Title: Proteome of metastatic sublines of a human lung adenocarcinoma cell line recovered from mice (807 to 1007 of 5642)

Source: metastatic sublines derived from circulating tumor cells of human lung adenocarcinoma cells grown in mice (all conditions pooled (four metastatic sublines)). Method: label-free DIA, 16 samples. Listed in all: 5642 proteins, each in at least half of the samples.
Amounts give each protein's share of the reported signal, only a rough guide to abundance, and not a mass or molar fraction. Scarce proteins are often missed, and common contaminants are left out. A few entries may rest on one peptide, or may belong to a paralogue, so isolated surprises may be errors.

{"symbol": "COPS2", "abundance (%)": 0.016, "detected_in": "16/16"}
{"symbol": "BRIX1", "abundance (%)": 0.016, "detected_in": "16/16"}
{"symbol": "RIDA", "abundance (%)": 0.016, "detected_in": "16/16"}
{"symbol": "PSMC2", "abundance (%)": 0.016, "detected_in": "16/16"}
{"symbol": "DEK", "abundance (%)": 0.016, "detected_in": "16/16"}
{"symbol": "ACAD9", "abundance (%)": 0.016, "detected_in": "16/16"}
{"symbol": "SAMM50", "abundance (%)": 0.016, "detected_in": "16/16"}
{"symbol": "ITGA6", "abundance (%)": 0.016, "detected_in": "16/16"}
{"symbol": "ANXA4", "abundance (%)": 0.016, "detected_in": "16/16"}
{"symbol": "MRPL14", "abundance (%)": 0.016, "detected_in": "16/16"}
{"symbol": "CTR9", "abundance (%)": 0.016, "detected_in": "16/16"}
{"symbol": "CDC42", "abundance (%)": 0.016, "detected_in": "16/16"}
{"symbol": "SNRPA", "abundance (%)": 0.016, "detected_in": "16/16"}
{"symbol": "RTF1", "abundance (%)": 0.015, "detected_in": "16/16"}
{"symbol": "CRNKL1", "abundance (%)": 0.015, "detected_in": "16/16"}
{"symbol": "SUPT6H", "abundance (%)": 0.015, "detected_in": "16/16"}
{"symbol": "SCFD1", "abundance (%)": 0.015, "detected_in": "16/16"}
{"symbol": "CANX", "abundance (%)": 0.015, "detected_in": "16/16"}
{"symbol": "ARL8A", "abundance (%)": 0.015, "detected_in": "16/16"}
{"symbol": "SLC2A1", "abundance (%)": 0.015, "detected_in": "16/16"}
{"symbol": "WDR82", "abundance (%)": 0.015, "detected_in": "16/16"}
{"symbol": "MRPS2", "abundance (%)": 0.015, "detected_in": "16/16"}
{"symbol": "NDUFS3", "abundance (%)": 0.015, "detected_in": "16/16"}
{"symbol": "SF3A1", "abundance (%)": 0.015, "detected_in": "16/16"}
{"symbol": "SFXN3", "abundance (%)": 0.015, "detected_in": "16/16"}
{"symbol": "PDAP1", "abundance (%)": 0.015, "detected_in": "16/16"}
{"symbol": "MRPL16", "abundance (%)": 0.015, "detected_in": "16/16"}
{"symbol": "SURF6", "abundance (%)": 0.015, "detected_in": "16/16"}
{"symbol": "PAFAH1B2", "abundance (%)": 0.015, "detected_in": "16/16"}
{"symbol": "ZRANB2", "abundance (%)": 0.015, "detected_in": "16/16"}
{"symbol": "NCLN", "abundance (%)": 0.015, "detected_in": "16/16"}
{"symbol": "DDX41", "abundance (%)": 0.015, "detected_in": "16/16"}
{"symbol": "CLUH", "abundance (%)": 0.015, "detected_in": "16/16"}
{"symbol": "TPM1", "abundance (%)": 0.015, "detected_in": "16/16"}
{"symbol": "VAT1", "abundance (%)": 0.015, "detected_in": "16/16"}
{"symbol": "POGZ", "abundance (%)": 0.015, "detected_in": "16/16"}
{"symbol": "AKR1A1", "abundance (%)": 0.015, "detected_in": "16/16"}
{"symbol": "EFHD2", "abundance (%)": 0.015, "detected_in": "16/16"}
{"symbol": "PALS2", "abundance (%)": 0.015, "detected_in": "16/16"}
{"symbol": "NAPA", "abundance (%)": 0.015, "detected_in": "16/16"}
{"symbol": "QDPR", "abundance (%)": 0.015, "detected_in": "16/16"}
{"symbol": "RPL39/RPL39P5", "abundance (%)": 0.015, "detected_in": "16/16"}
{"symbol": "RPS3", "abundance (%)": 0.015, "detected_in": "16/16"}
{"symbol": "KIFC1", "abundance (%)": 0.015, "detected_in": "16/16"}
{"symbol": "INF2", "abundance (%)": 0.015, "detected_in": "16/16"}
{"symbol": "IMP4", "abundance (%)": 0.015, "detected_in": "16/16"}
{"symbol": "PSMD4", "abundance (%)": 0.015, "detected_in": "16/16"}
{"symbol": "PEBP1", "abundance (%)": 0.015, "detected_in": "16/16"}
{"symbol": "RECQL", "abundance (%)": 0.015, "detected_in": "16/16"}
{"symbol": "SPTLC1", "abundance (%)": 0.014, "detected_in": "16/16"}
{"symbol": "DARS1", "abundance (%)": 0.014, "detected_in": "16/16"}
{"symbol": "RARS1", "abundance (%)": 0.014, "detected_in": "16/16"}
{"symbol": "RPL15", "abundance (%)": 0.014, "detected_in": "16/16"}
{"symbol": "UTP20", "abundance (%)": 0.014, "detected_in": "16/16"}
{"symbol": "HEATR1", "abundance (%)": 0.014, "detected_in": "16/16"}
{"symbol": "RAB10", "abundance (%)": 0.014, "detected_in": "16/16"}
{"symbol": "KRR1", "abundance (%)": 0.014, "detected_in": "16/16"}
{"symbol": "HK2", "abundance (%)": 0.014, "detected_in": "15/16"}
{"symbol": "PAPSS1", "abundance (%)": 0.014, "detected_in": "16/16"}
{"symbol": "LSM2", "abundance (%)": 0.014, "detected_in": "16/16"}
{"symbol": "NEDD8", "abundance (%)": 0.014, "detected_in": "16/16"}
{"symbol": "SERPINB1", "abundance (%)": 0.014, "detected_in": "16/16"}
{"symbol": "RPL13", "abundance (%)": 0.014, "detected_in": "15/16"}
{"symbol": "CCDC86", "abundance (%)": 0.014, "detected_in": "16/16"}
{"symbol": "TOMM34", "abundance (%)": 0.014, "detected_in": "16/16"}
{"symbol": "TM9SF3", "abundance (%)": 0.014, "detected_in": "16/16"}
{"symbol": "EHD4", "abundance (%)": 0.014, "detected_in": "16/16"}
{"symbol": "PWP2", "abundance (%)": 0.014, "detected_in": "16/16"}
{"symbol": "BCAM", "abundance (%)": 0.014, "detected_in": "16/16"}
{"symbol": "MRPS22", "abundance (%)": 0.014, "detected_in": "16/16"}
{"symbol": "MRPS34", "abundance (%)": 0.014, "detected_in": "16/16"}
{"symbol": "TIMM8B", "abundance (%)": 0.014, "detected_in": "16/16"}
{"symbol": "IPO4", "abundance (%)": 0.014, "detected_in": "16/16"}
{"symbol": "PGP", "abundance (%)": 0.014, "detected_in": "16/16"}
{"symbol": "RCN2", "abundance (%)": 0.014, "detected_in": "16/16"}
{"symbol": "MAK16", "abundance (%)": 0.014, "detected_in": "16/16"}
{"symbol": "ETFB", "abundance (%)": 0.014, "detected_in": "16/16"}
{"symbol": "DNTTIP2", "abundance (%)": 0.014, "detected_in": "16/16"}
{"symbol": "PPID", "abundance (%)": 0.014, "detected_in": "16/16"}
{"symbol": "CCT8", "abundance (%)": 0.014, "detected_in": "16/16"}
{"symbol": "GAR1", "abundance (%)": 0.014, "detected_in": "16/16"}
{"symbol": "INTS9", "abundance (%)": 0.014, "detected_in": "16/16"}
{"symbol": "RPS27A", "abundance (%)": 0.014, "detected_in": "16/16"}
{"symbol": "LBR", "abundance (%)": 0.014, "detected_in": "16/16"}
{"symbol": "MPHOSPH10", "abundance (%)": 0.014, "detected_in": "16/16"}
{"symbol": "CMC1", "abundance (%)": 0.014, "detected_in": "16/16"}
{"symbol": "DCAF13", "abundance (%)": 0.014, "detected_in": "16/16"}
{"symbol": "F11R", "abundance (%)": 0.014, "detected_in": "16/16"}
{"symbol": "RAB1B", "abundance (%)": 0.014, "detected_in": "16/16"}
{"symbol": "ATP5PB", "abundance (%)": 0.014, "detected_in": "16/16"}
{"symbol": "LMAN2", "abundance (%)": 0.014, "detected_in": "16/16"}
{"symbol": "HINT1", "abundance (%)": 0.014, "detected_in": "16/16"}
{"symbol": "VN1R5", "abundance (%)": 0.014, "detected_in": "16/16"}
{"symbol": "CPSF3", "abundance (%)": 0.014, "detected_in": "16/16"}
{"symbol": "PDE12", "abundance (%)": 0.014, "detected_in": "16/16"}
{"symbol": "SOD1", "abundance (%)": 0.014, "detected_in": "16/16"}
{"symbol": "SH3BGRL3", "abundance (%)": 0.014, "detected_in": "16/16"}
{"symbol": "RSL24D1", "abundance (%)": 0.014, "detected_in": "16/16"}
{"symbol": "JUNB", "abundance (%)": 0.014, "detected_in": "16/16"}
{"symbol": "NUP93", "abundance (%)": 0.014, "detected_in": "16/16"}
{"symbol": "NOP10", "abundance (%)": 0.014, "detected_in": "16/16"}
{"symbol": "SURF4", "abundance (%)": 0.014, "detected_in": "16/16"}
{"symbol": "CBX8", "abundance (%)": 0.014, "detected_in": "16/16"}
{"symbol": "PYGL", "abundance (%)": 0.014, "detected_in": "16/16"}
{"symbol": "TOMM22", "abundance (%)": 0.014, "detected_in": "16/16"}
{"symbol": "FAF2", "abundance (%)": 0.014, "detected_in": "16/16"}
{"symbol": "CPT2", "abundance (%)": 0.014, "detected_in": "16/16"}
{"symbol": "CHMP4B", "abundance (%)": 0.014, "detected_in": "16/16"}
{"symbol": "PUS7", "abundance (%)": 0.014, "detected_in": "16/16"}
{"symbol": "RBM17", "abundance (%)": 0.013, "detected_in": "16/16"}
{"symbol": "DNAJB1", "abundance (%)": 0.013, "detected_in": "16/16"}
{"symbol": "LUC7L3", "abundance (%)": 0.013, "detected_in": "16/16"}
{"symbol": "CD59", "abundance (%)": 0.013, "detected_in": "16/16"}
{"symbol": "THOC1", "abundance (%)": 0.013, "detected_in": "16/16"}
{"symbol": "PGM2", "abundance (%)": 0.013, "detected_in": "16/16"}
{"symbol": "GOLGA5", "abundance (%)": 0.013, "detected_in": "16/16"}
{"symbol": "RNMT", "abundance (%)": 0.013, "detected_in": "16/16"}
{"symbol": "CORO1A", "abundance (%)": 0.013, "detected_in": "16/16"}
{"symbol": "MRPS31", "abundance (%)": 0.013, "detected_in": "16/16"}
{"symbol": "MRPL18", "abundance (%)": 0.013, "detected_in": "16/16"}
{"symbol": "CSTF3", "abundance (%)": 0.013, "detected_in": "16/16"}
{"symbol": "OCIAD1", "abundance (%)": 0.013, "detected_in": "16/16"}
{"symbol": "EEA1", "abundance (%)": 0.013, "detected_in": "16/16"}
{"symbol": "XPO1", "abundance (%)": 0.013, "detected_in": "16/16"}
{"symbol": "ATP6V0D1", "abundance (%)": 0.013, "detected_in": "16/16"}
{"symbol": "FTH1", "abundance (%)": 0.013, "detected_in": "16/16"}
{"symbol": "RPL38", "abundance (%)": 0.013, "detected_in": "16/16"}
{"symbol": "HDHD5", "abundance (%)": 0.013, "detected_in": "16/16"}
{"symbol": "CENPF", "abundance (%)": 0.013, "detected_in": "16/16"}
{"symbol": "TUBA4A", "abundance (%)": 0.013, "detected_in": "16/16"}
{"symbol": "ACSL4", "abundance (%)": 0.013, "detected_in": "16/16"}
{"symbol": "SPR", "abundance (%)": 0.013, "detected_in": "16/16"}
{"symbol": "RPIA", "abundance (%)": 0.013, "detected_in": "16/16"}
{"symbol": "SRPRA", "abundance (%)": 0.013, "detected_in": "16/16"}
{"symbol": "MIDEAS", "abundance (%)": 0.013, "detected_in": "16/16"}
{"symbol": "GLRX3", "abundance (%)": 0.013, "detected_in": "16/16"}
{"symbol": "SEC24C", "abundance (%)": 0.013, "detected_in": "16/16"}
{"symbol": "TNKS1BP1", "abundance (%)": 0.013, "detected_in": "16/16"}
{"symbol": "PPP1R10", "abundance (%)": 0.013, "detected_in": "16/16"}
{"symbol": "MRPL23", "abundance (%)": 0.013, "detected_in": "16/16"}
{"symbol": "NIFK", "abundance (%)": 0.013, "detected_in": "16/16"}
{"symbol": "GADD45GIP1", "abundance (%)": 0.013, "detected_in": "16/16"}
{"symbol": "YWHAB", "abundance (%)": 0.013, "detected_in": "16/16"}
{"symbol": "SRRM1", "abundance (%)": 0.013, "detected_in": "16/16"}
{"symbol": "FARSB", "abundance (%)": 0.013, "detected_in": "16/16"}
{"symbol": "DHX37", "abundance (%)": 0.013, "detected_in": "16/16"}
{"symbol": "HDLBP", "abundance (%)": 0.013, "detected_in": "16/16"}
{"symbol": "LYPLA2", "abundance (%)": 0.013, "detected_in": "16/16"}
{"symbol": "EEF1A2", "abundance (%)": 0.013, "detected_in": "16/16"}
{"symbol": "NACA", "abundance (%)": 0.013, "detected_in": "16/16"}
{"symbol": "SF3B5", "abundance (%)": 0.013, "detected_in": "16/16"}
{"symbol": "TK1", "abundance (%)": 0.013, "detected_in": "16/16"}
{"symbol": "GRWD1", "abundance (%)": 0.013, "detected_in": "16/16"}
{"symbol": "MTX2", "abundance (%)": 0.013, "detected_in": "16/16"}
{"symbol": "LCP1", "abundance (%)": 0.013, "detected_in": "12/16"}
{"symbol": "ZC3H18", "abundance (%)": 0.013, "detected_in": "16/16"}
{"symbol": "MRPL53", "abundance (%)": 0.013, "detected_in": "16/16"}
{"symbol": "HGH1", "abundance (%)": 0.013, "detected_in": "16/16"}
{"symbol": "PAK1IP1", "abundance (%)": 0.013, "detected_in": "16/16"}
{"symbol": "HSPH1", "abundance (%)": 0.013, "detected_in": "16/16"}
{"symbol": "NNT", "abundance (%)": 0.013, "detected_in": "15/16"}
{"symbol": "SLTM", "abundance (%)": 0.013, "detected_in": "16/16"}
{"symbol": "MUC5B", "abundance (%)": 0.013, "detected_in": "16/16"}
{"symbol": "NAXE", "abundance (%)": 0.013, "detected_in": "16/16"}
{"symbol": "GNB2", "abundance (%)": 0.012, "detected_in": "16/16"}
{"symbol": "TGM2", "abundance (%)": 0.012, "detected_in": "16/16"}
{"symbol": "BOLA2", "abundance (%)": 0.012, "detected_in": "16/16"}
{"symbol": "UCK2", "abundance (%)": 0.012, "detected_in": "16/16"}
{"symbol": "CAVIN1", "abundance (%)": 0.012, "detected_in": "16/16"}
{"symbol": "SLC25A6", "abundance (%)": 0.012, "detected_in": "16/16"}
{"symbol": "C11orf98", "abundance (%)": 0.012, "detected_in": "16/16"}
{"symbol": "RNF20", "abundance (%)": 0.012, "detected_in": "16/16"}
{"symbol": "PLD3", "abundance (%)": 0.012, "detected_in": "16/16"}
{"symbol": "CUTA", "abundance (%)": 0.012, "detected_in": "16/16"}
{"symbol": "NCAPG", "abundance (%)": 0.012, "detected_in": "16/16"}
{"symbol": "VPS29", "abundance (%)": 0.012, "detected_in": "16/16"}
{"symbol": "TRMT5", "abundance (%)": 0.012, "detected_in": "16/16"}
{"symbol": "CSK", "abundance (%)": 0.012, "detected_in": "16/16"}
{"symbol": "AATF", "abundance (%)": 0.012, "detected_in": "16/16"}
{"symbol": "NDUFA2", "abundance (%)": 0.012, "detected_in": "16/16"}
{"symbol": "MARCHF5", "abundance (%)": 0.012, "detected_in": "16/16"}
{"symbol": "GTF2F1", "abundance (%)": 0.012, "detected_in": "16/16"}
{"symbol": "ENDOD1", "abundance (%)": 0.012, "detected_in": "16/16"}
{"symbol": "MYH11", "abundance (%)": 0.012, "detected_in": "16/16"}
{"symbol": "TRIM25", "abundance (%)": 0.012, "detected_in": "16/16"}
{"symbol": "WDR75", "abundance (%)": 0.012, "detected_in": "16/16"}
{"symbol": "MRPL2", "abundance (%)": 0.012, "detected_in": "16/16"}
{"symbol": "DPM1", "abundance (%)": 0.012, "detected_in": "16/16"}
{"symbol": "CBX1", "abundance (%)": 0.012, "detected_in": "16/16"}
{"symbol": "CAPG", "abundance (%)": 0.012, "detected_in": "16/16"}
{"symbol": "QTRT1", "abundance (%)": 0.012, "detected_in": "16/16"}
{"symbol": "ELOB", "abundance (%)": 0.012, "detected_in": "16/16"}
{"symbol": "CCT2", "abundance (%)": 0.012, "detected_in": "16/16"}
{"symbol": "RTRAF", "abundance (%)": 0.012, "detected_in": "16/16"}
{"symbol": "GPX1", "abundance (%)": 0.012, "detected_in": "16/16"}
{"symbol": "DENR", "abundance (%)": 0.012, "detected_in": "16/16"}
{"symbol": "RPA2", "abundance (%)": 0.012, "detected_in": "16/16"}
{"symbol": "FUBP1", "abundance (%)": 0.012, "detected_in": "16/16"}
{"symbol": "PCF11", "abundance (%)": 0.012, "detected_in": "16/16"}
{"symbol": "SKIC8", "abundance (%)": 0.012, "detected_in": "16/16"}
{"symbol": "GPATCH4", "abundance (%)": 0.012, "detected_in": "16/16"}